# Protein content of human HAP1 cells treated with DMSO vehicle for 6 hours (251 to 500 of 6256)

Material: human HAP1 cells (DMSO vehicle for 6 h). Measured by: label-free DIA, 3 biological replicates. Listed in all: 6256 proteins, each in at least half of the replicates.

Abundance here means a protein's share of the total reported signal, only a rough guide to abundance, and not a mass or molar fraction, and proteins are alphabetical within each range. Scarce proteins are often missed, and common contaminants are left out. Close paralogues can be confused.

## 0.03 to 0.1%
Symbol	Name
AARS1	Alanine--tRNA ligase, cytoplasmic
ACAT2	Acetyl-CoA acetyltransferase, cytosolic
ACOT7	Cytosolic acyl coenzyme A thioester hydrolase
ACP1	Low molecular weight phosphotyrosine protein phosphatase
ACTR2	Actin-related protein 2
AK2	Adenylate kinase 2, mitochondrial
AKAP12	A-kinase anchor protein 12
ALYREF	THO complex subunit 4
ANXA6	Annexin A6
APRT	Adenine phosphoribosyltransferase
ARF4	ADP-ribosylation factor 4
ASNS	Asparagine synthetase [glutamine-hydrolyzing]
ATIC	Bifunctional purine biosynthesis protein ATIC
ATP1A1	Sodium/potassium-transporting ATPase subunit alpha-1
ATP5F1C	ATP synthase F(1) complex subunit gamma, mitochondrial
ATP5MF	ATP synthase F(0) complex subunit f, mitochondrial
ATP5PD	ATP synthase peripheral stalk subunit d, mitochondrial
ATP5PO	ATP synthase peripheral stalk subunit OSCP, mitochondrial
BCAP31	B-cell receptor-associated protein 31
BSG	Basigin
CACYBP	Calcyclin-binding protein
CAND1	Cullin-associated NEDD8-dissociated protein 1
CANX	Calnexin
CAPRIN1	Caprin-1
CAPZB	F-actin-capping protein subunit beta
CDK1	Cyclin-dependent kinase 1
CNN3	Calponin-3
COPA	Coatomer subunit alpha
COPB1	Coatomer subunit beta
CSE1L	Exportin-2
CTSD	Cathepsin D
CYC1	Cytochrome c1, heme protein, mitochondrial
DARS1	Aspartate--tRNA ligase, cytoplasmic
DAZAP1	DAZ-associated protein 1
DCAF13	DDB1- and CUL4-associated factor 13
DDOST	Dolichyl-diphosphooligosaccharide--protein glycosyltransferase 48 kDa subunit
DDX1	ATP-dependent RNA helicase DDX1
DDX17	Probable ATP-dependent RNA helicase DDX17
DDX3X/DDX3Y	ATP-dependent RNA helicase DDX3X
DHX9	ATP-dependent RNA helicase A
DPYSL2	Dihydropyrimidinase-related protein 2
DUT	Deoxyuridine 5'-triphosphate nucleotidohydrolase, mitochondrial
EIF1AY/EIF1AX	Eukaryotic translation initiation factor 1A, Y-chromosomal
EIF2S1	Eukaryotic translation initiation factor 2 subunit 1
EIF2S3	Eukaryotic translation initiation factor 2 subunit 3
EIF3A	Eukaryotic translation initiation factor 3 subunit A
EIF3B	Eukaryotic translation initiation factor 3 subunit B
EIF3E	Eukaryotic translation initiation factor 3 subunit E
EIF3G	Eukaryotic translation initiation factor 3 subunit G
EIF3K	Eukaryotic translation initiation factor 3 subunit K
EIF4A3	Eukaryotic initiation factor 4A-III
EIF4B	Eukaryotic translation initiation factor 4B
EIF4G1	Eukaryotic translation initiation factor 4 gamma 1
EIF4H	Eukaryotic translation initiation factor 4H
EIF5	Eukaryotic translation initiation factor 5
EIF6	Eukaryotic translation initiation factor 6
ELAVL1	ELAV-like protein 1
ELOB	Elongin-B
ERH	Enhancer of rudimentary homolog
ERP29	Endoplasmic reticulum resident protein 29
ESD	S-formylglutathione hydrolase
ETF1	Eukaryotic peptide chain release factor subunit 1
ETFA	Electron transfer flavoprotein subunit alpha, mitochondrial
ETFB	Electron transfer flavoprotein subunit beta
EWSR1	RNA-binding protein EWS
EZR	Ezrin
FARSA	Phenylalanine--tRNA ligase alpha subunit
FDPS	Farnesyl pyrophosphate synthase
FEN1	Flap endonuclease 1
FH	Fumarate hydratase, mitochondrial
FKBP1A	Peptidyl-prolyl cis-trans isomerase FKBP1A
FKBP3	Peptidyl-prolyl cis-trans isomerase FKBP3
FKBP4	Peptidyl-prolyl cis-trans isomerase FKBP4
FLNA	Filamin-A
FLNC	Filamin-C
FSCN1	Fascin
FUBP1	Far upstream element-binding protein 1
G3BP1	Ras GTPase-activating protein-binding protein 1
GANAB	Neutral alpha-glucosidase AB
GARS1	Glycine--tRNA ligase
GART	Trifunctional purine biosynthetic protein adenosine-3
GLO1	Lactoylglutathione lyase
GLRX3	Glutaredoxin-3
GMPS	GMP synthase [glutamine-hydrolyzing]
GNA13	Guanine nucleotide-binding protein subunit alpha-13
GOT2	Aspartate aminotransferase, mitochondrial
GSTO1	Glutathione S-transferase omega-1
H1-2	Histone H1.2
H2AC21	Histone H2A type 2-B
HACD3	Very-long-chain (3R)-3-hydroxyacyl-CoA dehydratase 3
HADHB	Trifunctional enzyme subunit beta, mitochondrial
HDAC2	Histone deacetylase 2
HDGF	Hepatoma-derived growth factor
HINT1	Adenosine 5'-monophosphoramidase HINT1
HMGA1	High mobility group protein HMG-I/HMG-Y
HMGB3	High mobility group protein B3
HNRNPAB	Heterogeneous nuclear ribonucleoprotein A/B
HNRNPDL	Heterogeneous nuclear ribonucleoprotein D-like
HNRNPH3	Heterogeneous nuclear ribonucleoprotein H3
HNRNPL	Heterogeneous nuclear ribonucleoprotein L
HPRT1	Hypoxanthine-guanine phosphoribosyltransferase
HSD17B10	3-hydroxyacyl-CoA dehydrogenase type-2
HSPA4	Heat shock 70 kDa protein 4
IDH1	Isocitrate dehydrogenase [NADP] cytoplasmic
IGF2BP1	Insulin-like growth factor 2 mRNA-binding protein 1
IPO5	Importin-5
KHSRP	Far upstream element-binding protein 2
KPNB1	Importin subunit beta-1
LARP1	La-related protein 1
LRPPRC	Leucine-rich PPR motif-containing protein, mitochondrial
LRRC59	Leucine-rich repeat-containing protein 59
MACROH2A1	Core histone macro-H2A.1
MAP1LC3B/MAP1LC3A/MAP1LC3B2	Microtubule-associated protein 1 light chain 3 beta
MAP4	Microtubule-associated protein 4
MAPRE1	Microtubule-associated protein RP/EB family member 1
MARS1	Methionine--tRNA ligase, cytoplasmic
MATR3	Matrin-3
MCM2	DNA replication licensing factor MCM2
MCM3	DNA replication licensing factor MCM3
MCM4	DNA replication licensing factor MCM4
MCM5	DNA replication licensing factor MCM5
MCM6	DNA replication licensing factor MCM6
MCM7	DNA replication licensing factor MCM7
MGST1	Microsomal glutathione S-transferase 1
MPG	DNA-3-methyladenine glycosylase
MTFMT	Methionyl-tRNA formyltransferase, mitochondrial
MYH9	Myosin-9
MYL12A/MYL12B	Myosin regulatory light chain 12A
NAA15	N-alpha-acetyltransferase 15, NatA auxiliary subunit
NAE1	NEDD8-activating enzyme E1 regulatory subunit
NAP1L1	Nucleosome assembly protein 1-like 1
NARS1	Asparagine--tRNA ligase, cytoplasmic
NUDC	Nuclear migration protein nudC
NUP210	Nuclear pore membrane glycoprotein 210
P4HB	Protein disulfide-isomerase
PA2G4	Proliferation-associated protein 2G4
PARP1	Poly [ADP-ribose] polymerase 1
PCNA	Proliferating cell nuclear antigen
PDHA1/PDHA2	Pyruvate dehydrogenase E1 component subunit alpha, somatic form, mitochondrial
PDIA4	Protein disulfide-isomerase A4
PDIA6	Protein disulfide-isomerase A6
PFN2	Profilin-2
PGD	6-phosphogluconate dehydrogenase, decarboxylating
PGRMC1	Membrane-associated progesterone receptor component 1
PHB1	Prohibitin 1
PLS3	Plastin-3
POLD1	DNA polymerase delta catalytic subunit
POTEG	POTE ankyrin domain family member G
PPA1	Inorganic pyrophosphatase
PPP1CA/PPP1CB/PPP1CC	Serine/threonine-protein phosphatase PP1-alpha catalytic subunit
PPP2R1A	Serine/threonine-protein phosphatase 2A 65 kDa regulatory subunit A alpha isoform
PRDX3	Thioredoxin-dependent peroxide reductase, mitochondrial
PRDX4	Peroxiredoxin-4
PRDX5	Peroxiredoxin-5, mitochondrial
PRKCSH	Glucosidase 2 subunit beta
PRKDC	DNA-dependent protein kinase catalytic subunit
PRMT1	Protein arginine N-methyltransferase 1
PRPS2/PRPS1/PRPS1L1	Ribose-phosphate pyrophosphokinase 2
PSIP1	PC4 and SFRS1-interacting protein
PSMA1	Proteasome subunit alpha type-1
PSMA3	Proteasome subunit alpha type-3
PSMA6	Proteasome subunit alpha type-6
PSMA7	Proteasome subunit alpha type-7
PSMB1	Proteasome subunit beta type-1
PSMB2	Proteasome subunit beta type-2
PSMB4	Proteasome subunit beta type-4
PSMB6	Proteasome subunit beta type-6
PSMB7	Proteasome subunit beta type-7
PSMC1	26S proteasome regulatory subunit 4
PSMC2	26S proteasome regulatory subunit 7
PSMC3	26S proteasome regulatory subunit 6A
PSMC4	26S proteasome regulatory subunit 6B
PSMC5	26S proteasome regulatory subunit 8
PUF60	Poly(U)-binding-splicing factor PUF60
RAC2/RAC3/RAC1	Ras-related C3 botulinum toxin substrate 2
RAD23B/RAD23A	UV excision repair protein RAD23 homolog B
RBBP4	Histone-binding protein RBBP4
RBM15	RNA-binding protein 15
RBM39	RNA-binding protein 39
RCC1	Regulator of chromosome condensation
RECQL5	ATP-dependent DNA helicase Q5
RHOA/RHOC/RHOB	Transforming protein RhoA
RNH1	Ribonuclease inhibitor
RPL18A	Large ribosomal subunit protein eL20
RPL29	Large ribosomal subunit protein eL29
RPL36A/RPL36AL	Large ribosomal subunit protein eL42
RPL38	Large ribosomal subunit protein eL38
RPLP2	Large ribosomal subunit protein P2
RPN1	Dolichyl-diphosphooligosaccharide--protein glycosyltransferase subunit 1
RPN2	Dolichyl-diphosphooligosaccharide--protein glycosyltransferase subunit 2
RPS17	Small ribosomal subunit protein eS17
RPS24	Small ribosomal subunit protein eS24
RPS26/RPS26P11	Small ribosomal subunit protein eS26
RPS27L	Ribosomal protein eS27-like
RSL1D1	Ribosomal L1 domain-containing protein 1
RTN4	Reticulon-4
RUVBL1	RuvB-like 1
RUVBL2	RuvB-like 2
SAR1B	Small COPII coat GTPase SAR1B
SARNP	SAP domain-containing ribonucleoprotein
SARS1	Serine--tRNA ligase, cytoplasmic
SERPINH1	Serpin H1
SF3B3	Splicing factor 3B subunit 3
SHMT2	Serine hydroxymethyltransferase, mitochondrial
SLC1A5	Neutral amino acid transporter B(0)
SLC25A3	Solute carrier family 25 member 3
SND1	Staphylococcal nuclease domain-containing protein 1
SNRNP70	U1 small nuclear ribonucleoprotein 70 kDa
SNRPB	Small nuclear ribonucleoprotein-associated proteins B and B'
SNRPD1	Small nuclear ribonucleoprotein Sm D1
SNRPD2	Small nuclear ribonucleoprotein Sm D2
SNU13	NHP2-like protein 1
SOD1	Superoxide dismutase [Cu-Zn]
SRM	Spermidine synthase
SRSF1	Serine/arginine-rich splicing factor 1
SRSF6/SRSF4	Serine/arginine-rich splicing factor 6
SSB	Lupus La protein
SSBP1	Single-stranded DNA-binding protein, mitochondrial
SSR1	Translocon-associated protein subunit alpha
STRAP	Serine-threonine kinase receptor-associated protein
SUPT16H	FACT complex subunit SPT16
TARS1/TARS3	Threonine--tRNA ligase 1, cytoplasmic
TBCA	Tubulin-specific chaperone A
TFRC	Transferrin receptor protein 1
TMEM109	Voltage-gated monoatomic cation channel TMEM109
TMEM33	Transmembrane protein 33
TMPO	Lamina-associated polypeptide 2, isoforms beta/gamma
TMX1	Thioredoxin-related transmembrane protein 1
TOMM40	Mitochondrial import receptor subunit TOM40 homolog
TOP2A	DNA topoisomerase 2-alpha
TPM3	Tropomyosin alpha-3 chain
TRA2B	Transformer-2 protein homolog beta
TUBB4B	Tubulin beta-4B chain
TUBB6/TUBB3	Tubulin beta-6 chain
TUFM	Elongation factor Tu, mitochondrial
TXNDC17	Thioredoxin domain-containing protein 17
U2AF2	Splicing factor U2AF 65 kDa subunit
UBE2D3/UBE2D2	Ubiquitin-conjugating enzyme E2 D3
UBE2L5/UBE2L3	Ubiquitin-conjugating enzyme E2 L5
UBE2V1	Ubiquitin-conjugating enzyme E2 variant 1
UBE2V2	Ubiquitin-conjugating enzyme E2 variant 2
UCK2/UCK1	Uridine-cytidine kinase 2
VARS1	Valine--tRNA ligase
VAT1	Synaptic vesicle membrane protein VAT-1 homolog
VDAC3	Non-selective voltage-gated ion channel VDAC3
WDR1	WD repeat-containing protein 1
WDR17	WD repeat-containing protein 17
YARS1	Tyrosine--tRNA ligase, cytoplasmic
YWHAB	14-3-3 protein beta/alpha
YWHAG	14-3-3 protein gamma